**rplC – Large ribosomal subunit protein uL3, Proteus mirabilis [B4F1I4]**

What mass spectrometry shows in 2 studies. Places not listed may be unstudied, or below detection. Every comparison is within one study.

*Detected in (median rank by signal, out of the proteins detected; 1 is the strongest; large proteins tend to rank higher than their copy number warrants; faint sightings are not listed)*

cultured cells [no. 44 of 1700 (1 study)]
biofilm (Proteus mirabilis with Escherichia coli with Enterococcus faecalis) [no. 550 of 5700 (1 study)]
biofilm (Proteus mirabilis with Enterococcus faecalis) [no. 550 of 5000 (1 study)]
biofilm (Proteus mirabilis with Escherichia coli) [no. 600 of 5300 (1 study)]